NCU01904 2-deoxy-D-gluconate 3-dehydrogenase, Neurospora crassa

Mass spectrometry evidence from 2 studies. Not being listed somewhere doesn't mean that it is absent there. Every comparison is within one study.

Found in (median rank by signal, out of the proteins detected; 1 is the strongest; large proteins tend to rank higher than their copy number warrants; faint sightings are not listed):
mycelium; rank 1100 of 3600 (1 study)
cultured cells; rank 1600 of 3600 (1 study)
conidia; rank 1800 of 3600 (1 study)